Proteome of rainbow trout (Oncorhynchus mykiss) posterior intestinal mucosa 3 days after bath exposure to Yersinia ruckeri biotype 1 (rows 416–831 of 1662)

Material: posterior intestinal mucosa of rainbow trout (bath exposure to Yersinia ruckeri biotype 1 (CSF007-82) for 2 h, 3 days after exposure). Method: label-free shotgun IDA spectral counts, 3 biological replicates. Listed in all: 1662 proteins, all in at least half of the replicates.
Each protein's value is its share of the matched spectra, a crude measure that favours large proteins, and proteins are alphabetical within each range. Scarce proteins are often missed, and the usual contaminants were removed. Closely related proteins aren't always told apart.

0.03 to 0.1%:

| gene or accession | protein |
| --- | --- |
| A0A060WCT5 | GTP-binding nuclear protein Ran |
| A0A4Y5L9J6 | Interferon-induced GTP-binding protein Mx9 |
| A0A8C7LTL1 | Pyruvate dehydrogenase E1 component subunit beta |
| A0A8C7NFP6 | Uncharacterized protein |
| A0A8C7NLH4 | Collagen type VI alpha 6 chain |
| A0A8C7P778 | Fibrinogen C-terminal domain-containing protein |
| A0A8C7P8R3 | Carbonic anhydrase |
| A0A8C7PPT2 | Hydroxysteroid (17-beta) dehydrogenase 14 |
| A0A8C7Q071 | peptidylprolyl isomerase |
| A0A8C7QPP5 | Aldehyde dehydrogenase 1 family, member A2 |
| A0A8C7SEW5 | 26S proteasome non-ATPase regulatory subunit 13 |
| A0A8C7SI36 | Glyoxylate reductase/hydroxypyruvate reductase |
| A0A8C7SU46 | Proteasome subunit beta |
| A0A8C7SXM7 | BPTI/Kunitz inhibitor domain-containing protein |
| A0A8C7T2R4 | Leukocyte elastase inhibitor |
| A0A8C7T7W6 | alcohol dehydrogenase (NADP(+)) |
| A0A8C7TCC5 | AHNAK nucleoprotein |
| A0A8C7US20 | Major vault protein |
| A0A8C7V074 | IF rod domain-containing protein |
| A0A8C7V3V1 | Collagen type VI alpha 6 chain |
| A0A8C7VF43 | Erlin-1 |
| A0A8C7VJT1 | Epoxide hydrolase 2, cytoplasmic |
| A0A8C7VXH5 | Usher syndrome 1C |
| A0A8C7W508 | Saccharopine dehydrogenase-like oxidoreductase |
| A0A8C7WEJ7 | VWFA domain-containing protein |
| A0A8K9UN39 | Fibrinogen alpha chain |
| A0A8K9UN95 | Long-chain-fatty-acid--CoA ligase |
| A0A8K9V5F3 | SH3 domain-binding glutamic acid-rich-like protein |
| A0A8K9VCE1 | Serine hydroxymethyltransferase |
| A0A8K9VCG6 | DJ-1/PfpI domain-containing protein |
| A0A8K9WLW3 | Myosin VIIBa |
| A0A8K9WXH7 | Hypoxanthine phosphoribosyltransferase |
| A0A8K9XAJ9 | Thioredoxin domain-containing protein |
| A0A8K9XBV1 | Collagen alpha-2(VI) chain |
| A0A8K9Y188 | 4-aminobutyrate aminotransferase, mitochondrial |
| A0A8L0DUZ7 | C-type lectin domain-containing protein |
| A0A8L0DV65 | Fumarate hydratase, mitochondrial |
| acbp | Acyl-CoA-binding protein |
| ADT2 | ADP/ATP translocase |
| agmat | Agmatinase (putative) |
| aifm1 | Apoptosis-inducing factor 1, mitochondrial |
| antiprot1 | Alpha-1-antiproteinase-like protein |
| aoc1 | Amine oxidase |
| ap2a1 | AP-2 complex subunit alpha |
| ARHGDIA | Rho GDP-dissociation inhibitor 1 |
| atp5pf | ATP synthase peripheral stalk subunit F6, mitochondrial |
| B2MG | Beta-2-microglobulin |
| cahz | Carbonic anhydrase |
| capn4 | Calpain small subunit 1-like |
| CBLNL | Precerebellin-like protein |
| cct7 | T-complex protein 1 subunit eta |
| ces2b | Carboxylesterase 2b |
| chdh | Choline dehydrogenase |
| clta | Clathrin light chain |
| CMPK1 | UMP-CMP kinase |
| copb1 | Coatomer subunit beta |
| copb2 | Coatomer subunit beta' |
| COX6C | Cytochrome c oxidase subunit 6C |
| cpt1ab | carnitine O-palmitoyltransferase |
| cryl1 | L-gulonate 3-dehydrogenase |
| CSRP1 | Cysteine and glycine-rich protein 1 |
| cyp3a27 | Cytochrome P450 3A27 |
| ddah1 | Dimethylarginine dimethylaminohydrolase 1 |
| dnm2a | Dynamin-2 |
| EFHD2 | EF-hand domain family member D2 |
| ehd2b | EH domain containing 2 |
| ehhadh | Peroxisomal bifunctional enzyme |
| EIF3A | Eukaryotic translation initiation factor 3 subunit A |
| EIF3B | Eukaryotic translation initiation factor 3 subunit B |
| EIF3C | Eukaryotic translation initiation factor 3 subunit C |
| eif3i | Eukaryotic translation initiation factor 3 subunit I |
| erap1b | Aminopeptidase |
| fabp2 | Fatty acid binding protein 2, intestinal |
| FBN1 | Fibrillin 1 |
| fetub | Cystatin fetuin-B-type domain-containing protein |
| galcb | Galactocerebrosidase |
| GALE | UDP-glucose 4-epimerase |
| gars1 | Glycine--tRNA ligase |
| GCA | Grancalcin |
| GSONMT00000920001 | Cytosolic fatty-acid binding proteins domain-containing protein |
| GSONMT00004291001 | 3-ketoacyl-CoA thiolase, mitochondrial |
| GSONMT00004493001 | Proteasome subunit alpha type |
| GSONMT00004742001 | V-type proton ATPase subunit C |
| GSONMT00005010001 | Large ribosomal subunit protein P2 |
| GSONMT00005312001 | T-complex protein 1 subunit zeta |
| GSONMT00007206001 | Non-selective voltage-gated ion channel VDAC1 |
| GSONMT00008158001 | Ubiquitin-ribosomal protein eS31 fusion protein |
| GSONMT00008541001 | Caldesmon 1b |
| GSONMT00008797001 | D-dopachrome decarboxylase |
| GSONMT00008810001 | Globin domain-containing protein |
| GSONMT00009860001 | Collagen alpha-1(XII) chain |
| GSONMT00011010001 | Tropomyosin alpha-3 chain |
| GSONMT00012202001 | Glutathione S-transferase kappa |
| GSONMT00013024001 | Small ribosomal subunit protein uS12 |
| GSONMT00017162001 | S-(hydroxymethyl)glutathione dehydrogenase |
| GSONMT00017234001 | Dipeptidyl peptidase 2 |
| GSONMT00017587001 | VWFA domain-containing protein |
| GSONMT00017786001 | Large ribosomal subunit protein uL11 |
| GSONMT00017816001 | AIG1-type G domain-containing protein |
| GSONMT00017923001 | Large ribosomal subunit protein eL38 |
| GSONMT00018022001 | RRM domain-containing protein |
| GSONMT00018055001 | 40S ribosomal protein S24 |
| GSONMT00018993001 | Glycerol-3-phosphate dehydrogenase, mitochondrial |
| GSONMT00021057001 | Uncharacterized protein |
| GSONMT00021828001 | Non-selective voltage-gated ion channel VDAC3 |
| GSONMT00023870001 | Enoyl-CoA hydratase, mitochondrial |
| GSONMT00024063001 | Cell division control protein 42 homolog |
| GSONMT00026619001 | N-acetylneuraminate lyase |
| GSONMT00026648001 | Acylamino-acid-releasing enzyme |
| GSONMT00027608001 | Uncharacterized protein |
| GSONMT00027974001 | Gamma-interferon-inducible lysosomal thiol reductase |
| GSONMT00028841001 | Stress-induced-phosphoprotein 1 |
| GSONMT00030399001 | Peptidase S1 domain-containing protein |
| GSONMT00030843001 | Acid ceramidase |
| GSONMT00034732001 | Large ribosomal subunit protein uL18 |
| GSONMT00036133001 | Protein S100 |
| GSONMT00036192001 | BPTI/Kunitz inhibitor domain-containing protein |
| GSONMT00036576001 | Aconitate hydratase, mitochondrial |
| GSONMT00036833001 | K Homology domain-containing protein |
| GSONMT00036949001 | Vacuolar protein sorting-associated protein 29 |
| GSONMT00037212001 | Angiotensin-converting enzyme |
| GSONMT00038028001 | Arginine--tRNA ligase, cytoplasmic |
| GSONMT00038464001 | EF-hand domain-containing protein |
| GSONMT00038987001 | Phosphatidylinositol transfer protein N-terminal domain-containing protein |
| GSONMT00040290001 | Ras-related protein Rab-2A |
| GSONMT00042114001 | Inosine/uridine-preferring nucleoside hydrolase domain-containing protein |
| GSONMT00043219001 | 60S ribosomal protein L32 |
| GSONMT00044101001 | alanine transaminase |
| GSONMT00044153001 | Lysosome-associated membrane glycoprotein 2-like luminal domain-containing protein |
| GSONMT00045353001 | Twinfilin-1 |
| GSONMT00046007001 | Small ribosomal subunit protein uS7 |
| GSONMT00046744001 | RRM domain-containing protein |
| GSONMT00046888001 | Myosin-9 |
| GSONMT00048618001 | Cystatin-B |
| GSONMT00049179001 | Large ribosomal subunit protein eL34 |
| GSONMT00049815001 | Large ribosomal subunit protein eL14 |
| GSONMT00050956001 | Uncharacterized protein |
| GSONMT00050988001 | Peptidyl-prolyl cis-trans isomerase |
| GSONMT00052674001 | Cytosolic fatty-acid binding proteins domain-containing protein |
| GSONMT00053466001 | Thimet oligopeptidase |
| GSONMT00055301001 | Putative protein-lysine deacylase ABHD14B |
| GSONMT00055306001 | Guanine nucleotide binding protein (G protein), beta polypeptide 1b |
| GSONMT00056661001 | 60S ribosomal protein L36a |
| GSONMT00056678001 | Peroxiredoxin-6 |
| GSONMT00056779001 | Uncharacterized protein |
| GSONMT00057903001 | Chromo domain-containing protein |
| GSONMT00058076001 | RRM domain-containing protein |
| GSONMT00058616001 | Core Histone H2A/H2B/H3 domain-containing protein |
| GSONMT00060818001 | Sorting nexin-2 |
| GSONMT00061440001 | Aldehyde dehydrogenase 9 family, member A1b |
| GSONMT00061617001 | Cathepsin B |
| GSONMT00061770001 | 60S ribosomal protein L36 |
| GSONMT00061941001 | Coatomer subunit gamma |
| GSONMT00062421001 | Profilin |
| GSONMT00063397001 | Annexin |
| GSONMT00063560001 | Ubiquinol-cytochrome c reductase core protein 2b |
| GSONMT00063561001 | NHP2-like protein 1 |
| GSONMT00063640001 | Isoaspartyl peptidase/L-asparaginase |
| GSONMT00065439001 | Ras-related protein Rab-7a |
| GSONMT00065869001 | Calnexin |
| GSONMT00066544001 | Cytochrome c1, heme protein, mitochondrial |
| GSONMT00066866001 | Peptidyl-prolyl cis-trans isomerase D |
| GSONMT00067274001 | Alpha-aminoadipic semialdehyde dehydrogenase |
| GSONMT00067825001 | Coronin |
| GSONMT00068715001 | Small ribosomal subunit protein eS17 |
| GSONMT00068790001 | Electron transfer flavoprotein subunit alpha |
| GSONMT00069181001 | Dipeptidyl peptidase 3 |
| GSONMT00069403001 | peptidylprolyl isomerase |
| GSONMT00069876001 | Tetratricopeptide repeat protein 38 |
| GSONMT00070604001 | Vitellogenin domain-containing protein |
| GSONMT00072514001 | Large ribosomal subunit protein uL29 |
| GSONMT00072628001 | Ribosomal protein L19 |
| GSONMT00072912001 | T-complex protein 1 subunit delta |
| GSONMT00072970001 | Uncharacterized protein |
| GSONMT00073258001 | Dehydrogenase/reductase SDR family member 6 |
| GSONMT00074058001 | N-acetylneuraminate-9-phosphate synthase |
| GSONMT00074319001 | KH domain-containing, RNA-binding, signal transduction-associated protein 1 |
| GSONMT00075407001 | 2-oxoglutarate dehydrogenase complex component E1 |
| GSONMT00075708001 | Cystathionine gamma-lyase |
| GSONMT00076764001 | Large ribosomal subunit protein uL13 |
| GSONMT00077104001 | Electron transfer flavoprotein subunit beta |
| GSONMT00077768001 | Sorting nexin |
| GSONMT00077991001 | Proteasome subunit alpha type |
| GSONMT00078001001 | Sorting nexin-1 |
| GSONMT00078604001 | Transgelin |
| GSONMT00079187001 | Small ribosomal subunit protein uS10 |
| GSONMT00080777001 | Mitochondrial carrier homolog 2 |
| GSONMT00080927001 | Uncharacterized protein |
| GSONMT00081416001 | Large ribosomal subunit protein eL22 |
| GSONMT00082203001 | Cytochrome b5 |
| gsr | Glutathione reductase, mitochondrial |
| h2az1 | Histone H2A.Z |
| hnrpkl | Heterogeneous nuclear ribonucleoprotein K |
| hsp90bb | Heat shock 90kDa protein 1 beta |
| idh2 | Isocitrate dehydrogenase |
| IF36 | Eukaryotic translation initiation factor 3 subunit E |
| immt | MICOS complex subunit MIC60 |
| iqgap2 | IQ motif containing GTPase activating protein 2 |
| LOC100135953 | Eukaryotic translation initiation factor 2 subunit 1 |
| LOC100301666 | C-type lectin domain-containing protein |
| LOC110486511 | Myosin-9 |
| LOC110488739 | Four and a half LIM domains protein 1 |
| LOC110488781 | Atlastin 3 |
| LOC110489261 | aromatase |
| LOC110489893 | J domain-containing protein |
| LOC110490166 | Alpha-galactosidase |
| LOC110490487 | Myotrophin |
| LOC110490533 | Ubiquitin-conjugating enzyme E2N |
| LOC110490619 | 26S proteasome regulatory subunit 7 |
| LOC110491567 | Cytochrome c oxidase subunit |
| LOC110491606 | H1.0 linker histone |
| LOC110491691 | Caveolae associated protein 1 |
| LOC110491801 | Eukaryotic translation initiation factor 3 subunit L |
| LOC110492324 | Aminomethyltransferase |
| LOC110492416 | CCHC-type zinc finger, nucleic acid binding protein a |
| LOC110493731 | Actin-related protein 2 |
| LOC110493798 | RNA helicase |
| LOC110494030 | Inter-alpha-trypsin inhibitor heavy chain H3-like |
| LOC110494531 | Mitochondrial-processing peptidase subunit beta |
| LOC110495565 | Tubulin, alpha 8 like 4 |
| LOC110495750 | UDP-glucose ceramide glucosyltransferase-like 1 |
| LOC110496143 | Elongation factor 1-alpha |
| LOC110496202 | Triosephosphate isomerase |
| LOC110496683 | Succinate dehydrogenase [ubiquinone] flavoprotein subunit, mitochondrial |
| LOC110497328 | Hydroxyacyl-coenzyme A dehydrogenase, mitochondrial |
| LOC110498013 | Chloride intracellular channel protein |
| LOC110499407 | hexokinase |
| LOC110499472 | Annexin |
| LOC110500099 | Endoplasmin |
| LOC110500231 | S-adenosyl-L-homocysteine hydrolase NAD binding domain-containing protein |
| LOC110500690 | Serine/threonine-protein phosphatase |
| LOC110500773 | Cytosolic fatty-acid binding proteins domain-containing protein |
| LOC110500797 | Glycosyl hydrolase family 13 catalytic domain-containing protein |
| LOC110503923 | Splicing factor, arginine/serine-rich 1 |
| LOC110504485 | Transforming growth factor-beta-induced protein ig-h3 |
| LOC110505306 | RRM domain-containing protein |
| LOC110505842 | Trifunctional enzyme subunit alpha, mitochondrial |
| LOC110506469 | Pyruvate kinase |
| LOC110506495 | Cytochrome c oxidase subunit 5A, mitochondrial |
| LOC110507482 | EMAP like 2 |
| LOC110507580 | RRM domain-containing protein |
| LOC110509534 | Serine/threonine-protein phosphatase |
| LOC110511242 | Fish virus induced TRIM protein |
| LOC110514797 | unspecific monooxygenase |
| LOC110518336 | 15-oxoprostaglandin 13-reductase |
| LOC110519426 | Ribosyldihydronicotinamide dehydrogenase [quinone] |
| LOC110520216 | Zgc:162396 |
| LOC110520565 | Ig-like domain-containing protein |
| LOC110521428 | Elongation factor 2 |
| LOC110521734 | peptidylprolyl isomerase |
| LOC110523898 | PID domain-containing protein |
| LOC110524788 | Complement factor H |
| LOC110525153 | 14-3-3 domain-containing protein |
| LOC110525811 | Large ribosomal subunit protein eL6 |
| LOC110525830 | Zgc:152830 |
| LOC110526263 | Vacuolar protein sorting-associated protein 35 |
| LOC110526592 | arylamine N-acetyltransferase |
| LOC110527186 | EMAP like 4 |
| LOC110527229 | Tubulin alpha chain |
| LOC110527484 | IF rod domain-containing protein |
| LOC110528017 | Delta-1-pyrroline-5-carboxylate dehydrogenase, mitochondrial |
| LOC110528732 | Fibronectin |
| LOC110528748 | Long-chain specific acyl-CoA dehydrogenase, mitochondrial |
| LOC110529255 | 40S ribosomal protein S12 |
| LOC110529446 | 14-3-3 domain-containing protein |
| LOC110529807 | Profilin |
| LOC110530427 | Desmoplakin a |
| LOC110530711 | RRM domain-containing protein |
| LOC110530874 | Acidic leucine-rich nuclear phosphoprotein 32 family member |
| LOC110531297 | transketolase |
| LOC110531328 | Fibrinogen beta chain |
| LOC110531622 | Thioredoxin domain-containing protein |
| LOC110532025 | NAC-A/B domain-containing protein |
| LOC110534052 | SAP domain-containing protein |
| LOC110534081 | Ribosomal protein S6 kinase |
| LOC110535409 | Protein disulfide-isomerase |
| LOC110535698 | Endoplasmic reticulum protein 44 |
| LOC110537549 | AP complex subunit beta |
| LOC110537744 | Dihydropyrimidinase like 3 |
| LOC110538221 | ADP-ribosylation factor |
| LOC110538587 | Osteoclast-stimulating factor 1 |
| LOC110538666 | Tubulin beta chain |
| LOC110538825 | Elongation factor 1-beta |
| LOC118936249 | Cathepsin D |
| LOC118936967 | EF-hand domain-containing protein |
| LOC118937703 | Ferritin |
| LOC118937811 | Actin-related protein 2/3 complex subunit |
| LOC118940026 | Phosphoglycerate mutase |
| LOC118944396 | Isocitrate dehydrogenase |
| LOC118944433 | V-type proton ATPase subunit |
| MLRN | Myosin light chain 12A |
| mt-co2 | Cytochrome c oxidase subunit 2 |
| mtb | Metallothionein B |
| naaladl1 | Aminopeptidase NAALADL1 |
| nccrp1 | P1, F-box associated domain containing |
| ndkb | Nucleoside diphosphate kinase |
| nid1a | Nidogen 1 |
| npepl1 | Cytosol aminopeptidase domain-containing protein |
| O57524 | Apolipoprotein A-I-2 |
| oncmyk-DAB | MHC class II beta chain |
| oncmyk-UBA | MHC class I alpha chain |
| PGMRC1 | Membrane-associated progesterone receptor component 1 |
| plbd1a | Phospholipase B-like |
| prdx4 | thioredoxin-dependent peroxiredoxin |
| psmd1 | 26S proteasome non-ATPase regulatory subunit 1 |
| PSMD2 | 26S proteasome non-ATPase regulatory subunit 2 |
| RL31 | Large ribosomal subunit protein eL31 |
| RL37A | Large ribosomal subunit protein eL43 |
| rpl21 | Large ribosomal subunit protein eL21 |
| rps19 | Small ribosomal subunit protein eS19 |
| RS21 | 40S ribosomal protein S21 |
| s10i | Protein S100 |
| scp2a | Sterol carrier protein 2 |
| serum albumin 1 | Serum albumin 1 protein |
| sf3b3 | Splicing factor 3B subunit 3 |
| si:dkey-69o16.5 | dipeptidase E |
| stt3a | Dolichyl-diphosphooligosaccharide--protein glycosyltransferase subunit STT3A |
| SUCLG2 | Succinate--CoA ligase |
| tnca | Tenascin |
| TPM4 | Tropomyosin alpha-1 chain |
| ube2l3b | E2 ubiquitin-conjugating enzyme |
| ywhah | 14-3-3A2 protein |
| zgc:158868 | Zgc:158868 |

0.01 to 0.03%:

| id | name |
| --- | --- |
| A0A8C7LS61 | N-acetylgalactosamine kinase |
| A0A8C7P5E4 | Calcium uniporter protein |
| A0A8C7R0L9 | Isovaleryl-CoA dehydrogenase, mitochondrial |
| A0A8C7RBT8 | Adenylate kinase 2 |
| A0A8C7S574 | Creatine kinase U-type, mitochondrial |
| A0A8C7S797 | aldehyde dehydrogenase (NAD(+)) |
| A0A8C7SN00 | Barrier to autointegration nuclear assembly factor 1 |
| A0A8C7T364 | cAMP-dependent protein kinase type II-alpha regulatory subunit |
| A0A8C7U0C0 | Annexin |
| A0A8C7UMI2 | Phytanoyl-CoA dioxygenase, peroxisomal |
| A0A8K9UGC8 | Phosphoglucomutase 2 |
| A0A8K9UWF8 | Small nuclear ribonucleoprotein Sm D2 |
| A0A8K9UWP5 | Vacuolar protein sorting 13 homolog C |
| A0A8L0DT64 | Myelin expression factor 2 |
| acox3 | Acyl-coenzyme A oxidase |
| arcn1a | Coatomer subunit delta |
| atp6v1g1 | V-type proton ATPase subunit G |
| DAD1 | Dolichyl-diphosphooligosaccharide--protein glycosyltransferase subunit DAD1 |
| fbl | rRNA 2'-O-methyltransferase fibrillarin |
| GSONMT00007216001 | Serine--tRNA ligase, cytoplasmic |
| GSONMT00009413001 | 40S ribosomal protein S15 |
| GSONMT00011649001 | Flavin-containing monooxygenase |
| GSONMT00011987001 | NAD(P) transhydrogenase, mitochondrial |
| GSONMT00014418001 | Syntaxin binding protein 2 |
| GSONMT00015382001 | Caveolin |
| GSONMT00017102001 | Apolipoprotein A-II |
| GSONMT00017903001 | Ran-specific GTPase-activating protein |
| GSONMT00019296001 | VWFA domain-containing protein |
| GSONMT00019811001 | 26S proteasome non-ATPase regulatory subunit 3 |
| GSONMT00020213001 | Alpha-1,4 glucan phosphorylase |
| GSONMT00020623001 | Ig-like domain-containing protein |
| GSONMT00021172001 | Lumican |
| GSONMT00022966001 | Asparagine--tRNA ligase, cytoplasmic |
| GSONMT00023305001 | PurE domain-containing protein |
| GSONMT00031154001 | Tropomyosin alpha-1 chain |
| GSONMT00038600001 | 26S proteasome regulatory subunit 10B |
| GSONMT00039563001 | Jacalin-type lectin domain-containing protein |
| GSONMT00040729001 | MD-2-related lipid-recognition domain-containing protein |
| GSONMT00041470001 | U1 small nuclear ribonucleoprotein 70 kDa |
| GSONMT00049923001 | Ubiquitin carboxyl-terminal hydrolase |
| GSONMT00052734001 | VWFA domain-containing protein |
| GSONMT00053186001 | RRM domain-containing protein |
| GSONMT00055214001 | Uncharacterized protein |
| GSONMT00055804001 | H15 domain-containing protein |
| GSONMT00061827001 | SH3 domain-containing protein |
| GSONMT00063694001 | 5'-3' exoribonuclease |
| GSONMT00075299001 | alcohol dehydrogenase (NADP(+)) |
| GSONMT00076598001 | Aminopeptidase |
| GSONMT00078581001 | 26S proteasome regulatory subunit 8 |
| GSONMT00079237001 | Dolichyl-diphosphooligosaccharide--protein glycosyltransferase 48 kDa subunit |
| GSONMT00081520001 | ATP synthase F(0) complex subunit e, mitochondrial |
| hibadhb | 3-hydroxyisobutyrate dehydrogenase |
| HSPA8 | Heat shock protein family A (Hsp70) member 8 |
| LOC110486198 | Importin N-terminal domain-containing protein |
| LOC110486226 | Vesicle amine transport 1 |
| LOC110486352 | Globin domain-containing protein |
| LOC110488063 | Proteasome subunit alpha type |
| LOC110491163 | phosphopyruvate hydratase |
| LOC110491720 | LIM and SH3 domain protein 1 |
| LOC110493838 | Sulfotransferase |
| LOC110496024 | Heterogeneous nuclear ribonucleoprotein R |
| LOC110496191 | Glyceraldehyde-3-phosphate dehydrogenase |
| LOC110497902 | Methylmalonate-semialdehyde/malonate-semialdehyde dehydrogenase [acylating], mitochondrial |
| LOC110500636 | Glucuronosyltransferase |
| LOC110504917 | Pre-mRNA-processing factor 19 |
| LOC110511912 | Tubulin alpha chain |
| LOC110512480 | Flotillin |
| LOC110515394 | Translationally-controlled tumor protein homolog |
| LOC110520444 | Oligomycin sensitivity conferral protein |
| LOC110520730 | Paraoxonase |
| LOC110521776 | Uncharacterized protein |
| LOC110522472 | FAU ubiquitin like and ribosomal protein S30 fusion a |
| LOC110523261 | Spectrin alpha, non-erythrocytic 1 |
| LOC110533353 | Heat shock protein 4a |
| LOC110536956 | UV excision repair protein RAD23 |
| LOC110537213 | Annexin |
| LOC110538823 | NADH-ubiquinone oxidoreductase 75 kDa subunit, mitochondrial |
| LOC110539092 | Mitogen-activated protein kinase |
| LOC118947017 | RNA-binding protein 47 |
| LOC118947557 | Nucleolar protein 58 |
| MIF | Macrophage migration inhibitory factor |
| P26352 | Thymosin beta-12 |
| prcp | Lysosomal Pro-X carboxypeptidase |
| PSME1 | Proteasome activator complex subunit 1 |
| qars1 | Glutamine--tRNA ligase |
| RAC1 | small monomeric GTPase |
| rps28 | Small ribosomal subunit protein eS28 |
| sec61ab | Protein transport protein Sec61 subunit alpha isoform B |
| snx9b | Sorting nexin 9b |
| srsf9 | Serine/arginine-rich splicing factor 9 |
| stoml3b | Stomatin (EPB72)-like 3b |
| TXNDC5 | Thioredoxin domain-containing protein 5 |
| yars1 | Tyrosine--tRNA ligase |